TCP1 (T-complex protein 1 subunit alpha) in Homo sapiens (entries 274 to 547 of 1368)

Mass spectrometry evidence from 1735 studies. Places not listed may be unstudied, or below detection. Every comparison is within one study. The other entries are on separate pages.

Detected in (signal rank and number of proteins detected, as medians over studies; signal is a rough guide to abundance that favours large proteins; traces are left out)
  CD4+CCR6+ T cells	rank 170 of 5000 (1 study)
  NB1 cells	rank 230 of 8300 (2 studies, 200 to 250)
  HSMM-C3 cells	rank 160 of 4100 (1 study)
  Huh-7 Lunet cells	rank 130 of 2700 (1 study)
  testis	rank 160 of 3900 (2 studies, 130 to 180)
  bone marrow leukemic blasts	rank 120 of 2200 (1 study)
  C-33 A cells	rank 92 of 1400 (1 study)
  VM-Cub-1 cells	rank 120 of 2400 (1 study)
  H226 cells	rank 140 of 3100 (1 study)
  peripheral blood leukocytes	rank 160 of 4100 (1 study)
  neuroepithelial stem cells	rank 140 of 3200 (1 study)
  THP-1 cells (Homo sapiens with Mycobacterium marinum)	rank 140 of 3100 (1 study)
  D283 Med cells	rank 250 of 9600 (1 study)
  astrocytes	rank 160 of 4000 (3 studies, 81 to 220)
  jejunal enteroids	rank 210 of 6700 (1 study)
  MV4-11 cells	rank 200 of 6300 (6 studies, 77 to 320)
  H1688 cells	rank 120 of 2200 (1 study)
  cortical neurons	rank 120 of 2200 (1 study)
  HSB-2 cells	rank 150 of 3300 (1 study)
  U-87 MG cells	rank 190 of 5200 (4 studies, 120 to 320)
  CHME3 cells	rank 160 of 3800 (1 study)
  T-ALL cells	rank 180 of 4800 (2 studies)
  HepG2 cells	rank 200 of 5700 (22 studies, middle half 140 to 290)
  ES-2 cells	rank 180 of 4800 (1 study)
  AML cells	rank 200 of 5800 (4 studies, 59 to 870)
  RPTEC/TERT1 cells	rank 150 of 3300 (2 studies, 130 to 180)
  neural stem cells	rank 240 of 8400 (2 studies, 240 to 250)
  brain microvascular endothelial cells	rank 180 of 4900 (5 studies, 130 to 400)
  T24 cells	rank 170 of 4400 (4 studies, 93 to 270)
  SK-N-SH cells (Homo sapiens with Severe acute respiratory syndrome coronavirus 2)	rank 180 of 4600 (1 study)
  A549 cells (Homo sapiens with Influenza A virus)	rank 220 of 7100 (4 studies, 120 to 400)
  PNT1A cells	rank 190 of 5300 (1 study)
  pericytes	rank 210 of 6500 (1 study)
  RPE1 cells	rank 140 of 3000 (6 studies, 94 to 260)
  HK-2 cells (Homo sapiens with Severe acute respiratory syndrome coronavirus 2)	rank 180 of 4300 (1 study)
  CA1 region of hippocampus	rank 190 of 5300 (1 study)
  HMy2.C1R cells	rank 240 of 7700 (1 study)
  pelvis bone marrow	rank 200 of 5500 (1 study)
  Huh7 cells	rank 220 of 6500 (14 studies, middle half 160 to 310)
  blastocyst	rank 210 of 5800 (1 study)
  EA.hy926 cells	rank 240 of 7900 (2 studies, 220 to 270)
  MDA-MB-231 cells	rank 180 of 4100 (40 studies, middle half 130 to 230)
  hippocampal graft (Homo sapiens with Mus musculus)	rank 240 of 7600 (1 study)
  A549 cells (Homo sapiens with Severe acute respiratory syndrome coronavirus 2)	rank 170 of 4100 (4 studies, 110 to 360)
  skull bone marrow	rank 180 of 4300 (1 study)
  THP-1 macrophages	rank 170 of 4000 (10 studies, middle half 140 to 220)
  gingival fibroblasts (Homo sapiens with Human alphaherpesvirus 1)	rank 200 of 5200 (1 study)
  CD4+ T cells	rank 200 of 5200 (4 studies, 130 to 1100)
  HT-1080 cells	rank 200 of 5000 (5 studies, 77 to 220)
  BE(2)-C cells	rank 200 of 5400 (2 studies, 140 to 270)
  ACHN cells	rank 160 of 3400 (1 study)
  NCI-H929 cells	rank 260 of 8500 (1 study)
  T cells	rank 170 of 3700 (7 studies, 73 to 300)
  hCMEC/D3 cells	rank 210 of 5500 (2 studies, 86 to 330)
  pancreatic cancer cells	rank 220 of 6300 (3 studies, 190 to 420)
  mesenchymal stem cells	rank 190 of 4800 (4 studies, 160 to 320)
  AsPC-1 cells	rank 180 of 4000 (3 studies, 93 to 220)
  embryonic stem cells	rank 240 of 7100 (6 studies, 130 to 470)
  KM12C cells	rank 230 of 6800 (1 study)
  AC16 cells	rank 230 of 6500 (2 studies, 220 to 230)
  HUVEC	rank 220 of 6000 (7 studies, 120 to 390)
  MEG-01 cells	rank 240 of 7300 (2 studies, 210 to 270)
  HaCaT cells (Homo sapiens with Human alphaherpesvirus 1)	rank 220 of 5800 (1 study)
  chronic lymphocytic leukemia cells	rank 180 of 3800 (3 studies, 120 to 500)
  vertebra bone marrow	rank 210 of 5400 (1 study)
  Tig120 fibroblasts	rank 170 of 3500 (1 study)
  H1792 cells	rank 150 of 2900 (1 study)
  451Lu cells	rank 180 of 4000 (1 study)
  premotor cortex	rank 170 of 3700 (1 study)
  NBL-S cells	rank 180 of 3900 (1 study)
  LUHMES cells	rank 200 of 4700 (2 studies, 160 to 230)
  pericytes (Homo sapiens with Human immunodeficiency virus 1 with Severe acute respiratory syndrome coronavirus 2)	rank 230 of 6500 (1 study)
  RH36 cells	rank 190 of 4300 (1 study)
  pluripotent stem cells	rank 220 of 5600 (1 study)
  perirhinal cortex	rank 200 of 4900 (1 study)
  AC16 cells (Homo sapiens with Severe acute respiratory syndrome coronavirus 2)	rank 190 of 4400 (1 study)
  HT-29 cells	rank 250 of 7100 (6 studies, 160 to 1200)
  trophoblast stem cells	rank 210 of 5200 (2 studies, 180 to 240)
  iris	rank 160 of 2800 (1 study)
  HEL cells	rank 220 of 5500 (1 study)
  143B cells	rank 200 of 4500 (1 study)
  RT-112 cells	rank 150 of 2600 (2 studies, 84 to 220)
  22Rv1 cells	rank 210 of 5100 (9 studies, middle half 160 to 280)
  DKFZ-BT66 cells	rank 220 of 5700 (1 study)
  NT2 cells	rank 230 of 6100 (2 studies, 210 to 260)
  1411H cells	rank 140 of 2100 (1 study)
  A549 cells	rank 230 of 6200 (33 studies, middle half 160 to 290)
  dermal lymphatic endothelial cells	rank 200 of 4600 (1 study)
  SF188 cells	rank 160 of 2800 (1 study)
  MCF10A cells	rank 180 of 3400 (11 studies, middle half 120 to 300)
  CCRF-CEM cells	rank 180 of 3600 (1 study)
  meibomian gland carcinoma cells	rank 180 of 3800 (1 study)
  entorhinal cortex	rank 210 of 4800 (1 study)
  HK-2 cells	rank 210 of 4600 (2 studies, 200 to 210)
  colorectal cancer organoids	rank 210 of 4600 (4 studies, 110 to 420)
  glioblastoma stem cells	rank 160 of 2900 (2 studies, 110 to 220)
  fibroblasts	rank 230 of 5700 (6 studies, 87 to 380)
  synovial membrane	rank 260 of 7000 (1 study)
  DAOY cells	rank 240 of 5900 (2 studies, 69 to 400)
  embryoid bodies	rank 260 of 7200 (1 study)
  iPSC-derived cardiomyocyte differentiation culture	rank 200 of 4400 (1 study)
  PL45 cells	rank 150 of 2500 (1 study)
  pericytes (Homo sapiens with Severe acute respiratory syndrome coronavirus 2)	rank 250 of 6500 (1 study)
  HPAF-II cells	rank 160 of 2700 (3 studies, 130 to 260)
  HPAC cells	rank 150 of 2400 (3 studies, 140 to 180)
  induced regulatory T cells	rank 180 of 3500 (1 study)
  iPSC-derived midbrain progenitor cells	rank 250 of 6700 (1 study)
  trophectoderm stem cells	rank 170 of 3000 (1 study)
  ACH-3P cells	rank 160 of 2600 (1 study)
  cerebellar white matter	rank 93 of 890 (1 study)
  SiHa cells	rank 120 of 1400 (1 study)
  peripheral blood AML blasts	rank 230 of 5500 (1 study)
  MM.1S cells	rank 240 of 5600 (8 studies, middle half 220 to 360)
  nasal epithelium ALI culture (Homo sapiens with Severe acute respiratory syndrome coronavirus 2)	rank 210 of 4300 (1 study)
  fibroblasts (Homo sapiens with Murine respirovirus)	rank 270 of 7300 (1 study)
  H460 cells	rank 220 of 4800 (2 studies, 72 to 360)
  myoblasts	rank 160 of 2700 (2 studies, 120 to 210)
  NCI-H1975 cells	rank 230 of 5500 (2 studies, 180 to 290)
  colon cancer cells	rank 250 of 6100 (1 study)
  LN-229 cells	rank 140 of 2000 (2 studies, 94 to 190)
  naive B cells	rank 180 of 3300 (2 studies, 86 to 280)
  BT-549 cells	rank 250 of 5900 (4 studies, 180 to 280)
  BLM cells	rank 280 of 7700 (1 study)
  JSQ-3 cells	rank 180 of 3300 (1 study)
  Hs 766T cells	rank 160 of 2400 (2 studies, 140 to 180)
  SU.86.86 cells	rank 290 of 7900 (1 study)
  cultured breast cell line	rank 270 of 6900 (1 study)
  CuFi-5 cells	rank 200 of 3700 (1 study)
  BxPC-3 cells	rank 170 of 2800 (4 studies, 110 to 190)
  SW1463 cells	rank 300 of 8600 (1 study)
  OVCAR-8 cells	rank 260 of 6000 (3 studies, 190 to 290)
  OPM-2 cells	rank 300 of 8100 (1 study)
  bone marrow mesenchymal stem cells	rank 210 of 4000 (3 studies, 190 to 410)
  pancreatic cancer cell lines	rank 200 of 3500 (1 study)
  peripheral blood mononuclear cells	rank 250 of 5900 (5 studies, 86 to 610)
  subplate	rank 95 of 830 (1 study)
  sperm	rank 170 of 2600 (9 studies, middle half 140 to 180)
  LP-1 cells	rank 300 of 8100 (1 study)
  skin fibroblasts	rank 210 of 3900 (10 studies, middle half 180 to 280)
  dental pulp stem cells	rank 220 of 4400 (1 study)
  podocytes	rank 170 of 2700 (2 studies, 110 to 230)
  NUGC cells	rank 160 of 2200 (1 study)
  HFE145 cells	rank 160 of 2400 (1 study)
  HLE-B3 cells	rank 230 of 4600 (1 study)
  myoblasts (Homo sapiens with Zika virus)	rank 190 of 3300 (1 study)
  Caki-2 cells	rank 150 of 2100 (2 studies, 130 to 170)
  EGI-1 cells	rank 250 of 5800 (1 study)
  dentate gyrus	rank 230 of 4900 (1 study)
  JHOC-5 cells	rank 280 of 6900 (2 studies, 270 to 280)
  MKN cells	rank 160 of 2200 (1 study)
  BPH1 cells	rank 130 of 1600 (1 study)
  Calu-3 cells	rank 290 of 7400 (2 studies, 270 to 310)
  UPMD2 cells	rank 190 of 3200 (1 study)
  osteoblasts	rank 280 of 7100 (1 study)
  nasal epithelium ALI culture	rank 220 of 4300 (1 study)
  A-498 cells	rank 250 of 5300 (2 studies, 220 to 280)
  astrocytes (Homo sapiens with Severe acute respiratory syndrome coronavirus 2)	rank 260 of 5600 (1 study)
  NCH82 cells	rank 170 of 2600 (1 study)
  A2780 cells	rank 270 of 6100 (4 studies, 120 to 500)
  QH cells	rank 200 of 3500 (1 study)
  SNU-475 cells	rank 110 of 1000 (1 study)
  HBLAK cells	rank 170 of 2400 (1 study)
  triple-negative breast cancer cells	rank 160 of 2300 (1 study)
  neural progenitor cells	rank 260 of 5700 (5 studies, 140 to 390)
  breast cell lines	rank 170 of 2300 (1 study)
  CD3+ T cells	rank 190 of 3100 (1 study)
  ABC-1 cells	rank 200 of 3300 (1 study)
  Ishikawa cells	rank 250 of 5400 (2 studies, 200 to 310)
  iPSC-derived neural stem cells (Homo sapiens with Dengue virus)	rank 130 of 1500 (1 study)
  TEX cells	rank 280 of 6800 (1 study)
  Huh7 cells (Homo sapiens with MERS coronavirus)	rank 290 of 6900 (1 study)
  OE19 cells	rank 200 of 3200 (1 study)
  BT-20 cells	rank 270 of 6000 (2 studies, 200 to 350)
  RCC4 cells	rank 280 of 6300 (1 study)
  IGROV1 cells	rank 250 of 5200 (1 study)
  KCNR cells	rank 330 of 8700 (1 study)
  C3A cells	rank 210 of 3400 (1 study)
  low-grade serous ovarian carcinoma cell lines	rank 260 of 5500 (1 study)
  HFF-1 cells (Homo sapiens with Monkeypox virus)	rank 200 of 3000 (1 study)
  Caco-2 cells	rank 240 of 4500 (7 studies, 97 to 490)
  umbilical vein endothelial cells	rank 230 of 4100 (6 studies, 95 to 340)
  HFE cells	rank 140 of 1700 (1 study)
  myospheres	rank 180 of 2500 (1 study)
  CD8+ T cells	rank 170 of 2400 (4 studies, 120 to 250)
  brain endothelial cells	rank 330 of 8500 (1 study)
  pleura	rank 260 of 5500 (1 study)
  lung microvascular endothelial cells	rank 240 of 4600 (1 study)
  pancreatic β-like cell spheroids	rank 170 of 2400 (1 study)
  SK-BR-3 cells	rank 270 of 5600 (3 studies, 91 to 410)
  brain organoids (Homo sapiens with Oropouche virus)	rank 260 of 5200 (1 study)
  ovarian tumor	rank 310 of 7300 (3 studies, 230 to 670)
  iPSC-derived midbrain dopaminergic neurons	rank 300 of 6800 (2 studies, 270 to 320)
  limbal epithelial stem cells	rank 230 of 4100 (1 study)
  CD8+ CAR-T cells	rank 290 of 6400 (1 study)
  BT40 cells	rank 250 of 4600 (1 study)
  aortic endothelial cells	rank 280 of 6100 (2 studies, 220 to 350)
  tumor	rank 290 of 6200 (1 study)
  A375R cells	rank 270 of 5600 (1 study)
  hESC-derived organoids	rank 310 of 7200 (1 study)
  ventricular zone	rank 180 of 2600 (1 study)
  iPSC-derived cardiomyocytes	rank 250 of 4600 (8 studies, middle half 210 to 320)
  SK-N-BE(2)-C cells	rank 250 of 4700 (1 study)
  pelvis	rank 270 of 5400 (1 study)
  SK-MEL-147 cells	rank 330 of 8000 (1 study)
  hepatic stellate cells	rank 300 of 6400 (1 study)
  2102Ep cells	rank 210 of 3200 (1 study)
  bronchial epithelial cells	rank 220 of 3700 (3 studies, 160 to 300)
  umbilical cord blood	rank 170 of 2200 (1 study)
  SGBS preadipocytes	rank 190 of 2600 (1 study)
  iPSC-derived neural stem cells	rank 140 of 1500 (1 study)
  differentiated neurons	rank 210 of 3200 (1 study)
  striatum	rank 110 of 840 (1 study)
  lateral ganglionic eminence	rank 100 of 770 (1 study)
  telencephalic organoids	rank 290 of 5900 (1 study)
  PC-3 and PC-3M cells	rank 190 of 2600 (1 study)
  SK-MEL-2 cells	rank 300 of 6600 (1 study)
  MKN45 cells	rank 190 of 2400 (1 study)
  dorsal subventricular zone	rank 100 of 770 (1 study)
  astrocytes (Homo sapiens with Human immunodeficiency virus 1 with Severe acute respiratory syndrome coronavirus 2)	rank 280 of 5600 (1 study)
  honeycomb cyst airway	rank 220 of 3500 (1 study)
  monocytes (Homo sapiens with Zika virus)	rank 200 of 2800 (1 study)
  granulosa cells	rank 240 of 4000 (4 studies, 180 to 310)
  Purkinje cells	rank 220 of 3400 (1 study)
  H441 cells	rank 340 of 7600 (3 studies, 320 to 1200)
  retina	rank 250 of 4100 (2 studies, 83 to 410)
  ML-2 cells	rank 290 of 5800 (1 study)
  HMEC-1 cells	rank 220 of 3300 (1 study)
  BT-474 cells	rank 300 of 5800 (4 studies, 240 to 460)
  colorectal tumor	rank 250 of 4000 (5 studies, 210 to 560)
  MDA-MB-436 cells	rank 160 of 1600 (1 study)
  SNU-387 cells	rank 310 of 6300 (2 studies, 230 to 390)
  LPS141 cells	rank 320 of 6600 (1 study)
  mobilized peripheral blood CD34+ cells	rank 360 of 8300 (1 study)
  conventional CD4+ T cells	rank 210 of 3000 (1 study)
  HCC827 cells	rank 260 of 4500 (2 studies, 150 to 380)
  HD-MB03 cells	rank 260 of 4300 (2 studies, 240 to 280)
  H4 cells	rank 280 of 5100 (1 study)
  BeWo b30 cells	rank 250 of 4000 (1 study)
  medial ganglionic eminence	rank 110 of 760 (1 study)
  thymus	rank 220 of 3100 (1 study)
  HCC38 cells	rank 120 of 960 (1 study)
  NCI-H23 cells	rank 290 of 5400 (2 studies, 280 to 300)
  bronchial epithelial cells (Homo sapiens with Severe acute respiratory syndrome-related coronavirus)	rank 290 of 5400 (1 study)
  MRC-5 cells	rank 240 of 3500 (3 studies, 210 to 330)
  iPSC-derived neural stem cells (Homo sapiens with Zika virus)	rank 160 of 1500 (1 study)
  regulatory T cells	rank 220 of 3100 (1 study)
  colon goblet cells	rank 330 of 6800 (1 study)
  RPMI-8226 cells	rank 280 of 4900 (3 studies, 130 to 400)
  LOUCY cells	rank 250 of 3600 (1 study)
  MRC-5 cells (Homo sapiens with Simian adenovirus Y25 with Severe acute respiratory syndrome coronavirus 2)	rank 310 of 5900 (1 study)
  colon organoids	rank 240 of 3300 (3 studies, 170 to 250)
  cardiac endothelial cells	rank 380 of 8400 (1 study)
  DU145 cells	rank 320 of 6200 (2 studies, 200 to 440)
  pancreatic ductal adenocarcinoma cells	rank 160 of 1400 (1 study)
  spinal cord	rank 120 of 820 (1 study)
  patient-derived tumoroids	rank 340 of 6600 (1 study)
  VCaP cells	rank 330 of 6300 (2 studies, 270 to 380)
  OVSAHO cells	rank 290 of 5000 (1 study)
  coronary artery endothelial cells	rank 260 of 3900 (4 studies, 160 to 350)
  HFF-1 cells	rank 290 of 4700 (4 studies, 160 to 460)
  keratinocytes	rank 270 of 4100 (6 studies, 110 to 300)
  lung endothelial cells	rank 390 of 8500 (1 study)
  bronchial epithelial cells (Homo sapiens with Severe acute respiratory syndrome coronavirus 2)	rank 310 of 5400 (1 study)
  Hs 578T cells	rank 320 of 5600 (2 studies, 280 to 360)
  low-density neutrophils	rank 240 of 3200 (1 study)
  epidermal keratinocytes	rank 230 of 2900 (3 studies, 170 to 250)
  kidney endothelial cells	rank 400 of 8500 (1 study)
  skin organoid epidermis	rank 360 of 7100 (1 study)
  3D bone model	rank 250 of 3300 (1 study)
  small airway	rank 220 of 2600 (1 study)
  liver spheroids	rank 260 of 3700 (2 studies, 260 to 270)
  skeletal muscle organoids	rank 130 of 920 (1 study)
  differentiated SH-SY5Y cells	rank 160 of 1300 (1 study)
  RMG-1 cells	rank 220 of 2500 (1 study)